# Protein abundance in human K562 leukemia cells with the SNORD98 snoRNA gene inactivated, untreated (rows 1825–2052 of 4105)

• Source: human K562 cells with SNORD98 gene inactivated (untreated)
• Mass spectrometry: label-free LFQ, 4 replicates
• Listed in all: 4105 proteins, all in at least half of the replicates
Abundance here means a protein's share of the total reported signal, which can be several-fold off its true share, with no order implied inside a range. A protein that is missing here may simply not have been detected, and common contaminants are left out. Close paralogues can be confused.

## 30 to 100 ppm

| gene | protein name |
| --- | --- |
| ABI1 | Abl interactor 1 |
| ACBD3 | Golgi resident protein GCP60 |
| ACOX1 | Peroxisomal acyl-coenzyme A oxidase 1 |
| ACSM3 | Acyl-coenzyme A synthetase ACSM3, mitochondrial |
| ADD2 | Beta-adducin |
| AFDN | Afadin |
| AGL | Glycogen debranching enzyme |
| AIP | AH receptor-interacting protein |
| AK6 | Adenylate kinase isoenzyme 6 |
| ALDH1A1 | Aldehyde dehydrogenase 1A1 |
| AP2S1 | AP-2 complex subunit sigma |
| APOO | MICOS complex subunit MIC26 |
| ARF6 | ADP-ribosylation factor 6 |
| ARID2 | AT-rich interactive domain-containing protein 2 |
| ARMC1 | Armadillo repeat-containing protein 1 |
| ASAH1 | Acid ceramidase |
| ATG7 | Ubiquitin-like modifier-activating enzyme ATG7 |
| ATL3 | Atlastin-3 |
| ATP5MG | ATP synthase F(0) complex subunit g, mitochondrial |
| ATP5PB | ATP synthase peripheral stalk subunit b, mitochondrial |
| ATP6AP1 | V-type proton ATPase subunit S1 |
| ATP6V1C1 | V-type proton ATPase subunit C 1 |
| BCAP31 | B-cell receptor-associated protein 31 |
| BCAS2 | Pre-mRNA-splicing factor SPF27 |
| BLM | RecQ-like DNA helicase BLM |
| BROX | BRO1 domain-containing protein BROX |
| CA1 | Carbonic anhydrase 1 |
| CAPG | Macrophage-capping protein |
| CASP6 | Caspase-6 |
| CBR1 | Carbonyl reductase [NADPH] 1 |
| CC2D1A | Coiled-coil and C2 domain-containing protein 1A |
| CD2BP2 | CD2 antigen cytoplasmic tail-binding protein 2 |
| CDC45 | Cell division control protein 45 homolog |
| CDC73 | Parafibromin |
| CFAP20 | Cilia- and flagella-associated protein 20 |
| CHCHD2/CHCHD2P9 | Coiled-coil-helix-coiled-coil-helix domain-containing protein 2 |
| CLASP2 | CLIP-associating protein 2 |
| CNOT2 | CCR4-NOT transcription complex subunit 2 |
| COPS3 | COP9 signalosome complex subunit 3 |
| COPS5 | COP9 signalosome complex subunit 5 |
| CRLF3 | Cytokine receptor-like factor 3 |
| CSTF2 | Cleavage stimulation factor subunit 2 |
| CSTF3 | Cleavage stimulation factor subunit 3 |
| CTBP1 | C-terminal-binding protein 1 |
| CTNND1 | Catenin delta-1 |
| CTSL | Procathepsin L |
| CUL3 | Cullin-3 |
| CUL4B | Cullin-4B |
| CWC15 | Spliceosome-associated protein CWC15 homolog |
| CYB5R1 | NADH-cytochrome b5 reductase 1 |
| CYFIP1 | Cytoplasmic FMR1-interacting protein 1 |
| DAXX | Death domain-associated protein 6 |
| DDX20 | Probable ATP-dependent RNA helicase DDX20 |
| DHX36 | ATP-dependent DNA/RNA helicase DHX36 |
| DIDO1 | Death-inducer obliterator 1 |
| DIMT1 | Dimethyladenosine transferase |
| DIS3 | Exosome complex exonuclease RRP44 |
| DNAJB6 | DnaJ homolog subfamily B member 6 |
| DNAJC2 | DnaJ homolog subfamily C member 2 |
| DTYMK | Thymidylate kinase |
| DYNLL1 | Dynein light chain 1, cytoplasmic |
| EFR3A | Protein EFR3 homolog A |
| EIF2B2 | Translation initiation factor eIF2B subunit beta |
| ELP2 | Elongator complex protein 2 |
| EMC7 | Endoplasmic reticulum membrane protein complex subunit 7 |
| ESYT2 | Extended synaptotagmin-2 |
| EXOSC10 | Exosome complex component 10 |
| FANCI | Fanconi anemia group I protein |
| GABARAPL2 | Gamma-aminobutyric acid receptor-associated protein-like 2 |
| GALK2 | N-acetylgalactosamine kinase |
| GAN | Gigaxonin |
| GGH | Gamma-glutamyl hydrolase |
| GNAS | Guanine nucleotide-binding protein G(s) subunit alpha isoforms short |
| GNB1L | Guanine nucleotide-binding protein subunit beta-like protein 1 |
| GNL1 | Guanine nucleotide-binding protein-like 1 |
| GPKOW | G-patch domain and KOW motifs-containing protein |
| GTF3C5 | General transcription factor 3C polypeptide 5 |
| GTSF1 | Gametocyte-specific factor 1 |
| GYG1 | Glycogenin-1 |
| GYPA | Glycophorin-A |
| H2BC1 | Histone H2B type 1-A |
| HCCS | Holocytochrome c-type synthase |
| HEXA | Beta-hexosaminidase subunit alpha |
| HIBCH | 3-hydroxyisobutyryl-CoA hydrolase, mitochondrial |
| HIKESHI | Protein Hikeshi |
| HSDL2 | Hydroxysteroid dehydrogenase-like protein 2 |
| IK | Protein Red |
| IMP4 | U3 small nucleolar ribonucleoprotein protein IMP4 |
| ISOC2 | Isochorismatase domain-containing protein 2 |
| KIF11 | Kinesin-like protein KIF11 |
| LACTB2 | Endoribonuclease LACTB2 |
| LAMTOR5 | Ragulator complex protein LAMTOR5 |
| LARP4 | La-related protein 4 |
| LSM12 | Protein LSM12 |
| LTN1 | E3 ubiquitin-protein ligase listerin |
| LYN | Tyrosine-protein kinase Lyn |
| MARK2 | Serine/threonine-protein kinase MARK2 |
| MDN1 | Midasin |
| ME1 | NADP-dependent malic enzyme |
| MFAP1 | Microfibrillar-associated protein 1 |
| MICOS10 | MICOS complex subunit MIC10 |
| MPC2 | Mitochondrial pyruvate carrier 2 |
| MRI1 | Methylthioribose-1-phosphate isomerase |
| MRPL3 | Large ribosomal subunit protein uL3m |
| MRPL39 | Large ribosomal subunit protein mL39 |
| MRPL45 | Large ribosomal subunit protein mL45 |
| MRPS17 | Small ribosomal subunit protein uS17m |
| MRPS31 | Small ribosomal subunit protein mS31 |
| MRPS7 | Small ribosomal subunit protein uS7m |
| MTX2 | Metaxin-2 |
| NAF1 | H/ACA ribonucleoprotein complex non-core subunit NAF1 |
| NCBP2 | Nuclear cap-binding protein subunit 2 |
| NCLN | BOS complex subunit NCLN |
| NDUFA11 | NADH dehydrogenase [ubiquinone] 1 alpha subcomplex subunit 11 |
| NDUFAF3 | NADH dehydrogenase [ubiquinone] 1 alpha subcomplex assembly factor 3 |
| NDUFS8 | NADH dehydrogenase [ubiquinone] iron-sulfur protein 8, mitochondrial |
| NDUFV2 | NADH dehydrogenase [ubiquinone] flavoprotein 2, mitochondrial |
| NELFCD | Negative elongation factor C/D |
| NKRF | NF-kappa-B-repressing factor |
| NOL10 | Nucleolar protein 10 |
| NOL6 | Nucleolar protein 6 |
| NOL8 | Nucleolar protein 8 |
| NSA2 | Ribosome biogenesis protein NSA2 homolog |
| NT5DC1 | 5'-nucleotidase domain-containing protein 1 |
| OSBPL9 | Oxysterol-binding protein-related protein 9 |
| OSTF1 | Osteoclast-stimulating factor 1 |
| PAIP1 | Polyadenylate-binding protein-interacting protein 1 |
| PAPOLA | Poly(A) polymerase alpha |
| PARN | Poly(A)-specific ribonuclease PARN |
| PBDC1 | Protein PBDC1 |
| PC | Pyruvate carboxylase, mitochondrial |
| PCYT1A | Choline-phosphate cytidylyltransferase A |
| PFKM | ATP-dependent 6-phosphofructokinase, muscle type |
| PGLS | 6-phosphogluconolactonase |
| PIP4K2A | Phosphatidylinositol 5-phosphate 4-kinase type-2 alpha |
| PITPNA | Phosphatidylinositol transfer protein alpha isoform |
| PLAA | Phospholipase A-2-activating protein |
| PLCB3 | 1-phosphatidylinositol 4,5-bisphosphate phosphodiesterase beta-3 |
| POFUT1 | GDP-fucose protein O-fucosyltransferase 1 |
| POLDIP3 | Polymerase delta-interacting protein 3 |
| POLR1B | DNA-directed RNA polymerase I subunit RPA2 |
| POLR1E | DNA-directed RNA polymerase I subunit RPA49 |
| POLR1G | DNA-directed RNA polymerase I subunit RPA34 |
| POLR2E | DNA-directed RNA polymerases I, II, and III subunit RPABC1 |
| POLRMT | DNA-directed RNA polymerase, mitochondrial |
| PPIL3 | Peptidyl-prolyl cis-trans isomerase-like 3 |
| PPIP5K2 | Inositol hexakisphosphate and diphosphoinositol-pentakisphosphate kinase 2 |
| PPP2R5D | Serine/threonine-protein phosphatase 2A 56 kDa regulatory subunit delta isoform |
| PRAME | Melanoma antigen preferentially expressed in tumors |
| PREB | Guanine nucleotide-exchange factor SEC12 |
| PRKAA1 | 5'-AMP-activated protein kinase catalytic subunit alpha-1 |
| PRKAR1A | cAMP-dependent protein kinase type I-alpha regulatory subunit |
| PRPF3 | U4/U6 small nuclear ribonucleoprotein Prp3 |
| PRPF38A | Pre-mRNA-splicing factor 38A |
| PRPF38B | Pre-mRNA-splicing factor 38B |
| PSAP | Prosaposin |
| PSME3IP1 | PSME3-interacting protein |
| PSMF1 | Proteasome inhibitor PI31 subunit |
| PTDSS1 | Phosphatidylserine synthase 1 |
| PUDP | Pseudouridine-5'-phosphatase |
| PUM1 | Pumilio homolog 1 |
| PUM3 | Pumilio homolog 3 |
| QDPR | Dihydropteridine reductase |
| RAB13 | Ras-related protein Rab-13 |
| RAB35 | Ras-related protein Rab-35 |
| RAB3GAP1 | Rab3 GTPase-activating protein catalytic subunit |
| RAB8A | Ras-related protein Rab-8A |
| RBBP5 | Retinoblastoma-binding protein 5 |
| RBM12B | RNA-binding protein 12B |
| RDH10 | Retinol dehydrogenase 10 |
| RDX | Radixin |
| RICTOR | Rapamycin-insensitive companion of mTOR |
| RMDN3 | Regulator of microtubule dynamics protein 3 |
| RNF114 | E3 ubiquitin-protein ligase RNF114 |
| RPAP3 | RNA polymerase II-associated protein 3 |
| RPL7L1 | Ribosomal protein uL30-like |
| SAFB2 | Scaffold attachment factor B2 |
| SCRIB | Protein scribble homolog |
| SDAD1 | Protein SDA1 homolog |
| SEPHS1 | Selenide, water dikinase 1 |
| SEPTIN8 | Septin-8 |
| SESN2 | Sestrin-2 |
| SH3BGRL | Adapter SH3BGRL |
| SH3GL1 | Endophilin-A2 |
| SH3GLB1 | Endophilin-B1 |
| SLC27A2 | Long-chain fatty acid transport protein 2 |
| SNAP29 | Synaptosomal-associated protein 29 |
| SNX5 | Sorting nexin-5 |
| SPAG9 | C-Jun-amino-terminal kinase-interacting protein 4 |
| SRCAP | Helicase SRCAP |
| SRSF4 | Serine/arginine-rich splicing factor 4 |
| STRN | Striatin |
| STT3B | Dolichyl-diphosphooligosaccharide--protein glycosyltransferase subunit STT3B |
| STXBP2 | Syntaxin-binding protein 2 |
| SUCLA2 | Succinate--CoA ligase [ADP-forming] subunit beta, mitochondrial |
| SURF6 | Surfeit locus protein 6 |
| TARS2 | Threonine--tRNA ligase, mitochondrial |
| TBCA | Tubulin-specific chaperone A |
| TBCB | Tubulin-folding cofactor B |
| THOC1 | THO complex subunit 1 |
| TMEM126A | Transmembrane protein 126A |
| TMEM214 | Transmembrane protein 214 |
| TMEM263 | Transmembrane protein 263 |
| TMT1A | Thiol S-methyltransferase TMT1A |
| TPD52L2 | Tumor protein D54 |
| TPM3 | Tropomyosin 3 |
| TPX2 | Targeting protein for Xklp2 |
| TST | Thiosulfate sulfurtransferase |
| TTI1 | TELO2-interacting protein 1 homolog |
| UBA3 | NEDD8-activating enzyme E1 catalytic subunit |
| UBE2E3/UBE2E2 | Ubiquitin-conjugating enzyme E2 E3 |
| UBE3A | Ubiquitin-protein ligase E3A |
| UBE4B | Ubiquitin conjugation factor E4 B |
| UBQLN4 | Ubiquilin-4 |
| UBXN7 | UBX domain-containing protein 7 |
| UCHL3 | Ubiquitin carboxyl-terminal hydrolase isozyme L3 |
| UFL1 | E3 UFM1-protein ligase 1 |
| USP9X | Ubiquitin carboxyl-terminal hydrolase 9X |
| UTP20 | Small subunit processome component 20 homolog |
| UTP4 | U3 small nucleolar RNA-associated protein 4 homolog |
| VTA1 | Vacuolar protein sorting-associated protein VTA1 homolog |
| WDR26 | WD repeat-containing protein 26 |
| WDR46 | WD repeat-containing protein 46 |
| WDR82 | WD repeat-containing protein 82 |
| WRNIP1 | ATPase WRNIP1 |
| WTAP | Pre-mRNA-splicing regulator WTAP |
| YKT6 | Synaptobrevin homolog YKT6 |
| ZC3H11A | Zinc finger CCCH domain-containing protein 11A |